## Homo sapiens CDC42BPA Serine/threonine-protein kinase MRCK alpha (entries 1 to 274 of 548)

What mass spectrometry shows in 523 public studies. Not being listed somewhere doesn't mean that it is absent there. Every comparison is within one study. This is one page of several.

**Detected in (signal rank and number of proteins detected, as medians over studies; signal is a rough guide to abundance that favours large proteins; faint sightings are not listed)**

fibroblasts (Homo sapiens with Murine respirovirus)	no. 340 of 7300 (1 study)
interventricular septum	no. 330 of 5400 (1 study)
HFFF2 cells	no. 410 of 6700 (1 study)
hematopoietic stem cells	no. 340 of 3500 (1 study)
JJN-3 cells	no. 580 of 8400 (1 study)
fibroblasts	no. 570 of 7300 (3 studies, 340 to 4000)
colon goblet cells	no. 670 of 6800 (1 study)
imBMEP-A cells	no. 510 of 3500 (1 study)
colon organoids	no. 750 of 7500 (1 study)
mesangial cells	no. 770 of 6800 (1 study)
HFFF2 cells (Homo sapiens with Human betaherpesvirus 5)	no. 800 of 6800 (1 study)
HFFF-TERT fibroblasts (Homo sapiens with Human betaherpesvirus 5)	no. 820 of 7000 (2 studies, 740 to 910)
transplanted colon organoids	no. 750 of 4700 (1 study)
prefrontal cortex	no. 1000 of 8500 (1 study)
renal proximal tubular epithelial cells	no. 960 of 7500 (1 study)
renal proximal tubular epithelial cells (Homo sapiens with BK polyomavirus)	no. 1000 of 7500 (1 study)
EGI-1 cells	no. 960 of 5800 (1 study)
fibroblasts (Homo sapiens with Human betaherpesvirus 5)	no. 1100 of 6900 (1 study)
pancreatic ductal adenocarcinoma xenograft (Homo sapiens with Mus musculus)	no. 720 of 2800 (1 study)
MRC-5 cells	no. 1100 of 5900 (1 study)
MRC-5 cells (Homo sapiens with Simian adenovirus Y25 with Severe acute respiratory syndrome coronavirus 2)	no. 1100 of 5900 (1 study)
mesenchymal stem cells	no. 1200 of 6900 (2 studies, 1000 to 1400)
diffuse intrinsic pontine glioma cells	no. 840 of 3300 (1 study)
TIG-3 cells	no. 1200 of 6700 (1 study)
endothelial cells	no. 990 of 4300 (1 study)
fibroblasts (Homo sapiens with human cytomegalovirus)	no. 1200 of 6600 (1 study)
iPSC-derived astrocytes	no. 1300 of 6900 (3 studies, 950 to 3400)
SW1463 cells	no. 1400 of 8600 (1 study)
D283 Med cells	no. 1500 of 9600 (1 study)
pelvis bone marrow	no. 1200 of 5500 (1 study)
MD55A3 cells	no. 1400 of 7700 (1 study)
A549-ACE2 cells (Homo sapiens with Severe acute respiratory syndrome-related coronavirus)	no. 1300 of 5700 (1 study)
BT-549 cells	no. 1400 of 7000 (3 studies, 490 to 3000)
osteoblasts	no. 1400 of 7100 (1 study)
HPAF-II cells	no. 740 of 1900 (1 study)
bone marrow mesenchymal stem cells	no. 1500 of 7100 (1 study)
KG-1 cells	no. 1400 of 6000 (1 study)
U-87 MG cells	no. 1500 of 7400 (3 studies, 1300 to 4300)
HFFF-TERT fibroblasts (Homo sapiens with Vaccinia virus)	no. 1500 of 6900 (2 studies, 900 to 2100)
SUIT-2.028 cells	no. 760 of 1700 (1 study)
HFFF-TERT fibroblasts	no. 1500 of 6900 (2 studies, 860 to 2200)
LM2 cells	no. 1600 of 7400 (1 study)
urothelial cells	no. 1600 of 7500 (1 study)
urothelial cells (Homo sapiens with BK polyomavirus)	no. 1600 of 7500 (1 study)
cancer-associated fibroblasts	no. 1600 of 6700 (2 studies, 1100 to 2000)
trophectoderm-like cells	no. 1800 of 8600 (1 study)
giant cell tumor of bone cells	no. 1600 of 7000 (1 study)
K029A cells	no. 1600 of 6600 (1 study)
OVCAR-8 cells	no. 1500 of 6300 (2 studies, 1000 to 2100)
endothelial colony forming cells	no. 1800 of 8300 (1 study)
LN-229 cells	no. 640 of 1100 (1 study)
synovial membrane	no. 1600 of 7000 (1 study)
Purkinje cells	no. 1200 of 3400 (1 study)
SET-2 cells	no. 1600 of 5900 (1 study)
vertebra	no. 1500 of 5700 (1 study)
Huh7 xenograft tumor (Homo sapiens with Mus musculus)	no. 1400 of 4400 (1 study)
cultured breast cell line	no. 1700 of 6900 (1 study)
WM239A cells	no. 1800 of 7200 (1 study)
white matter	no. 1700 of 6900 (1 study)
foreskin fibroblasts	no. 1800 of 7200 (1 study)
NALM-6 cells	no. 1900 of 8100 (1 study)
heart left ventricle	no. 1600 of 5300 (2 studies, 260 to 2900)
HFFF-TERT fibroblasts (Homo sapiens with human cytomegalovirus)	no. 1700 of 5800 (1 study)
LS180 cells	no. 2300 of 11000 (1 study)
MEL202 R625G-DEG cells	no. 2000 of 7900 (1 study)
UT-7 cells	no. 1700 of 5900 (1 study)
iPSC-derived neural cells	no. 2100 of 8300 (1 study)
NCI-H929 cells	no. 2100 of 8500 (1 study)
VCaP cells	no. 1900 of 7100 (1 study)
Ishikawa cells	no. 1900 of 6800 (1 study)
dermal lymphatic endothelial cells	no. 1600 of 4600 (1 study)
NB1 cells	no. 2100 of 8300 (2 studies, 1800 to 2500)
thoracic aorta	no. 1900 of 6800 (1 study)
osteosarcoma cells	no. 2000 of 7100 (1 study)
kidney tubular epithelial cells	no. 2300 of 9200 (1 study)
SK-MEL-28 cells	no. 2500 of 11000 (1 study)
pheochromocytoma cells	no. 1500 of 3600 (1 study)
PC-3 cells	no. 2000 of 6900 (5 studies, 1400 to 4600)
pelvis	no. 1800 of 5400 (1 study)
GSC456 glioblastoma stem cells	no. 2000 of 7000 (1 study)
KBM-7 cells	no. 2100 of 7500 (1 study)
valve interstitial cells	no. 2100 of 7600 (1 study)
AGS cells	no. 2000 of 6400 (2 studies, 1100 to 2800)
1321N1 cells	no. 2600 of 11000 (1 study)
internal thoracic artery endothelial cells	no. 1300 of 3000 (1 study)
1BR3-hTERT cells	no. 2100 of 7400 (1 study)
midbrain organoids	no. 2000 of 6300 (1 study)
ARPE-19 cells	no. 2000 of 6600 (2 studies, 2000 to 2100)
GAMG cells	no. 2100 of 7000 (2 studies, 2000 to 2300)
TT cells	no. 2300 of 8100 (1 study)
PSN1 cells	no. 2400 of 8900 (1 study)
UPMD2 cells	no. 1500 of 3200 (1 study)
skull	no. 1900 of 5100 (1 study)
LS1034 cells	no. 2300 of 7900 (1 study)
Hs 578T cells	no. 2000 of 5600 (2 studies, 1800 to 2200)
mammary epithelial and breast cancer cell lines	no. 1700 of 4300 (1 study)
blood platelets	no. 1700 of 4100 (1 study)
MIA PaCa-2 cells	no. 2200 of 7000 (3 studies, 1400 to 3000)
HCCLM3 cells	no. 2000 of 5800 (1 study)
EA.hy926 cells	no. 2400 of 7900 (2 studies, 2400 to 2500)
skin fibroblasts	no. 2200 of 6500 (2 studies, 1600 to 2800)
colon cancer cells	no. 2100 of 6100 (1 study)
MDA-MB-231 cells	no. 2100 of 5900 (19 studies, middle half 1500 to 2400)
HEK293 cells	no. 2300 of 7100 (23 studies, middle half 1600 to 2900)
lung microvascular endothelial cells	no. 1900 of 4600 (1 study)
pancreatic tumor	no. 2500 of 8200 (2 studies, 2100 to 3000)
lentoid bodies	no. 2600 of 8700 (1 study)
glioblastoma cells	no. 2300 of 6800 (4 studies, 1200 to 3500)
anterior lens capsule	no. 2100 of 5500 (1 study)
trophoblast stem cells	no. 1900 of 4400 (1 study)
RKO cells	no. 2400 of 7000 (5 studies, 1900 to 3600)
bone marrow mesenchymal stromal cells	no. 2200 of 5800 (1 study)
cancer cell lines	no. 2400 of 6900 (2 studies, 1900 to 2900)
dermal microvascular endothelial cells	no. 2400 of 6700 (2 studies, 910 to 3800)
HFF-1 cells (Homo sapiens with Monkeypox virus)	no. 1600 of 3000 (1 study)
OCI-AML3 cells	no. 2300 of 6000 (1 study)
BJ-5ta cells	no. 2300 of 6400 (1 study)
A-498 cells	no. 2500 of 7400 (1 study)
kidney tubulointerstitium	no. 2400 of 6800 (1 study)
ovarian clear cell carcinoma cells	no. 2300 of 6100 (1 study)
cultured cancer cells	no. 2700 of 8300 (1 study)
gastric cancer cell lines	no. 2600 of 7500 (1 study)
skeletal muscle	no. 2100 of 4900 (2 studies, 1200 to 3000)
hepatic stellate cells	no. 2500 of 6400 (1 study)
SaOS-2 cells	no. 2600 of 7000 (1 study)
hTERT RPE-1 cells	no. 2700 of 7800 (2 studies, 1500 to 3900)
ovarian tumor	no. 2800 of 8100 (2 studies, 2400 to 3200)
DLD-1 cells	no. 2100 of 4600 (7 studies, 800 to 4300)
LNCaP cells	no. 2400 of 6100 (4 studies, 1900 to 3700)
liver sinusoidal endothelial cells	no. 2600 of 6800 (1 study)
coronary artery endothelial cells	no. 2200 of 4800 (2 studies, 1900 to 2400)
entorhinal cortex	no. 2200 of 4800 (1 study)
A549-hACE2 cells (Homo sapiens with Severe acute respiratory syndrome coronavirus 2)	no. 2600 of 6700 (1 study)
cultured adipocytes	no. 2500 of 6000 (1 study)
K562 cells	no. 2600 of 6500 (20 studies, middle half 1200 to 3200)
A549-hACE2 cells	no. 2600 of 6700 (1 study)
synovial fibroblasts	no. 2500 of 6000 (1 study)
pancreatic cancer cells	no. 2700 of 7000 (2 studies, 1300 to 4100)
intestinal epithelial cell monolayers	no. 2400 of 5500 (1 study)
pericytes	no. 2600 of 6500 (1 study)
KCNR cells	no. 3100 of 8700 (1 study)
KM12 cells	no. 2400 of 5500 (2 studies, 1700 to 3200)
A375R cells	no. 2500 of 5600 (1 study)
melanoma cells	no. 2900 of 7400 (1 study)
MAST109 cells	no. 3100 of 8700 (1 study)
choroid plexus organoids	no. 2700 of 6300 (1 study)
iPSC-derived astrocytes (Homo sapiens with JC polyomavirus)	no. 2900 of 7600 (1 study)
SNU-C5 cells (Homo sapiens with Escherichia coli)	no. 3200 of 9100 (1 study)
HT-1080 cells	no. 3100 of 8200 (3 studies, 1200 to 3600)
hippocampus	no. 2500 of 5300 (1 study)
iPSC-derived microglia	no. 2700 of 6500 (1 study)
NB4 cells	no. 2600 of 6000 (1 study)
placenta barrier model	no. 2800 of 7000 (1 study)
cervical squamous cell carcinoma cells	no. 2700 of 6300 (1 study)
Capan-2 cells	no. 2400 of 4900 (1 study)
MDA-MB-468 cells	no. 3200 of 8800 (2 studies, 2900 to 3500)
Mast97 cells	no. 3200 of 8700 (1 study)
HFF-1 cells	no. 2500 of 5400 (3 studies, 2000 to 2600)
iPSC-derived cortical neurons	no. 2300 of 4600 (1 study)
PLB-985 cells	no. 2600 of 5900 (1 study)
meibomian gland carcinoma cells	no. 2100 of 3800 (1 study)
Panc 10.05 cells	no. 2600 of 5500 (1 study)
iPSC-derived retinal pigment epithelium	no. 3000 of 7600 (1 study)
articular chondrocytes	no. 3000 of 7200 (1 study)
U251 cells	no. 2900 of 6600 (2 studies, 2800 to 2900)
HepG2 cells	no. 3100 of 7800 (6 studies, 1200 to 5100)
SNU-387 cells	no. 2800 of 6300 (2 studies, 620 to 5000)
SKM-1 cells	no. 2700 of 6000 (1 study)
cerebral cortex	no. 2800 of 6200 (2 studies, 1700 to 3800)
A549 cells	no. 3000 of 7300 (18 studies, middle half 2100 to 4300)
HUVEC	no. 3100 of 7500 (4 studies, 2300 to 3900)
iPSC-derived endothelial cells	no. 2900 of 6700 (1 study)
liver spheroids	no. 2800 of 5900 (1 study)
SK-OV-3 cells	no. 2500 of 4800 (1 study)
lung tumor	no. 3000 of 6800 (2 studies, 1800 to 4100)
vertebra bone marrow	no. 2700 of 5400 (1 study)
SNU-C5 cells	no. 3200 of 8000 (1 study)
Kasumi-1 cells	no. 2800 of 5900 (1 study)
H4 cells	no. 2600 of 5100 (1 study)
Caco-2 cells	no. 3100 of 7100 (2 studies, 1200 to 4900)
HEK293T cells	no. 3100 of 7000 (21 studies, middle half 2300 to 3900)
HT-29 cells	no. 3200 of 7500 (5 studies, 2100 to 3900)
luminal progenitor cells	no. 2800 of 5800 (1 study)
SH-SY5Y cells	no. 3200 of 7500 (12 studies, middle half 2800 to 4000)
Mono-Mac-6 cells	no. 2800 of 6000 (1 study)
OCI-AML2 cells	no. 2900 of 6100 (1 study)
cardiac endothelial cells	no. 3400 of 8400 (1 study)
kidney	no. 2900 of 6400 (1 study)
embryonic stem cells	no. 3500 of 9000 (3 studies, 3400 to 4700)
HCT116 cells	no. 3000 of 6700 (17 studies, middle half 2500 to 3500)
induced neurons	no. 3200 of 7600 (3 studies, 1900 to 4700)
MDA-MB-231-LM2 cells	no. 2800 of 5600 (1 study)
hESC-derived organoids	no. 3100 of 7200 (1 study)
HMC3 cells	no. 3400 of 8200 (1 study)
HL-60 cells	no. 2800 of 5800 (2 studies, 2300 to 3300)
pericytes (Homo sapiens with Severe acute respiratory syndrome coronavirus 2)	no. 3000 of 6500 (1 study)
A2780 cells	no. 3300 of 7600 (2 studies, 2600 to 3900)
pericytes (Homo sapiens with Human immunodeficiency virus 1 with Severe acute respiratory syndrome coronavirus 2)	no. 3000 of 6500 (1 study)
SUM159PT cells	no. 2900 of 6000 (4 studies, 2600 to 3300)
SW480 cells	no. 3200 of 7400 (4 studies, 2900 to 3800)
aortic endothelial cells	no. 2900 of 6100 (2 studies, 1600 to 4300)
dermal fibroblasts	no. 2900 of 5800 (4 studies, 2700 to 3600)
jejunal enterocytes	no. 3000 of 6200 (1 study)
neuroblastoma cells	no. 2300 of 3800 (1 study)
NCI-H660 cells	no. 3700 of 9500 (1 study)
MM.1S cells	no. 3500 of 8300 (1 study)
A375 cells	no. 3000 of 6200 (10 studies, middle half 2100 to 3200)
enteroids	no. 3000 of 6300 (1 study)
GP2d cells	no. 3100 of 6700 (1 study)
lymphoma cell lines	no. 3600 of 9100 (1 study)
HEK293 Flp-In cells	no. 3500 of 8400 (1 study)
brain microvascular endothelial cells	no. 2800 of 5300 (3 studies, 1900 to 3400)
QH cells	no. 2300 of 3500 (1 study)
A549-ACE2 cells	no. 2900 of 5700 (3 studies, 1300 to 3200)
OPM-2 cells	no. 3500 of 8100 (1 study)
KG-1a cells	no. 3000 of 6000 (1 study)
Flp-In T-REx 293 cells	no. 3500 of 8300 (1 study)
MCF7 cells	no. 3200 of 7000 (10 studies, middle half 2300 to 4200)
aortic smooth muscle cells	no. 2800 of 5300 (1 study)
blood outgrowth endothelial cells	no. 3500 of 8300 (1 study)
BT-20 cells	no. 3500 of 8100 (1 study)
perirhinal cortex	no. 2700 of 4900 (1 study)
liver	no. 3100 of 6400 (2 studies, 2800 to 3400)
SiHa cells (Homo sapiens with Human papillomavirus type 16)	no. 2500 of 3900 (1 study)
HPAC cells	no. 3100 of 6100 (1 study)
cholangiocytes	no. 3400 of 7500 (1 study)
HLE-B3 cells	no. 2700 of 4600 (1 study)
HFF-1 cells (Homo sapiens with Human betaherpesvirus 5)	no. 2800 of 5100 (1 study)
T47D cells	no. 2900 of 5600 (3 studies, 2000 to 3800)
embryoid bodies	no. 3300 of 7200 (1 study)
brain	no. 2800 of 5100 (3 studies, 2200 to 3200)
MM6 cells	no. 3100 of 5900 (1 study)
A549-ACE2 cells (Homo sapiens with Severe acute respiratory syndrome coronavirus 2)	no. 3000 of 5700 (3 studies, 1300 to 3300)
astrocytes	no. 3000 of 5600 (1 study)
skull bone marrow	no. 2600 of 4300 (1 study)
tumor	no. 3200 of 6200 (1 study)
KM12L4a cells	no. 3000 of 5600 (1 study)
MCF10A cells	no. 3500 of 7200 (5 studies, 2200 to 3700)
prostate cancer cells	no. 4000 of 9600 (1 study)
coronary artery smooth muscle cells	no. 2500 of 3800 (1 study)
testis	no. 3100 of 5700 (1 study)
kidney tubules	no. 2900 of 5000 (1 study)
NT2-D1 cells	no. 2900 of 5000 (1 study)
SKOV3-IP1 cells	no. 3300 of 6300 (1 study)
lung	no. 4100 of 9800 (2 studies, 3600 to 4600)
KGN cells	no. 2800 of 4600 (2 studies, 2200 to 3400)
HaCaT cells	no. 3800 of 8400 (3 studies, 3100 to 4700)
A549 cells (Homo sapiens with Influenza A virus)	no. 3900 of 8600 (3 studies, 2400 to 5500)
pancreatic neuroendocrine neoplasm	no. 3500 of 7000 (1 study)
A549 cells (Homo sapiens with Simian adenovirus Y25 with Severe acute respiratory syndrome coronavirus 2)	no. 3400 of 6400 (1 study)
occipital artery	no. 2700 of 4200 (1 study)
lung endothelial cells	no. 3900 of 8500 (1 study)
CA1 region of hippocampus	no. 3100 of 5300 (1 study)
neural progenitor cells	no. 3700 of 7500 (2 studies, 3500 to 3800)
OCI-AML5 cells	no. 3200 of 5900 (1 study)
ML-2 cells	no. 3200 of 5800 (1 study)
A549 cells (Homo sapiens with Influenza B virus)	no. 3100 of 5300 (1 study)
astrocytes (Homo sapiens with Severe acute respiratory syndrome coronavirus 2)	no. 3200 of 5600 (1 study)
Huh7 cells	no. 3700 of 7400 (5 studies, 3200 to 4500)
hippocampal graft (Homo sapiens with Mus musculus)	no. 3700 of 7600 (1 study)
liver endothelial cells	no. 3900 of 8400 (1 study)
colorectal cancer organoids	no. 3400 of 6300 (2 studies, 2800 to 4100)
sperm	no. 3000 of 5000 (2 studies, 2800 to 3200)
kidney endothelial cells	no. 4000 of 8500 (1 study)
SW1990 cells	no. 3700 of 7000 (1 study)
Ewing sarcoma cells	no. 3800 of 7300 (1 study)
umbilical vein endothelial cells	no. 3400 of 5900 (3 studies, 1800 to 3600)
iPSC-derived cardiomyocytes	no. 4100 of 8800 (2 studies, 4100 to 4200)
astrocytes (Homo sapiens with Human immunodeficiency virus 1 with Severe acute respiratory syndrome coronavirus 2)	no. 3300 of 5600 (1 study)
U2OS cells	no. 3700 of 7000 (10 studies, middle half 2900 to 4300)
cortical organoids	no. 3300 of 5400 (2 studies, 3100 to 3500)
retinal pigment epithelium	no. 3800 of 7100 (1 study)
breast	no. 3800 of 7300 (1 study)
temporal cortex	no. 3100 of 4800 (2 studies, 2800 to 3500)